**Gln-His**

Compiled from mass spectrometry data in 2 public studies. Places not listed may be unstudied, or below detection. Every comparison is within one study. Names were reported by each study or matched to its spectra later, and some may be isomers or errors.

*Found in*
• jejunum lumen (Homo sapiens)  1 study
• A549 cells (Homo sapiens)  1 study
• A549 cells (Homo sapiens with Rickettsia parkeri)  1 study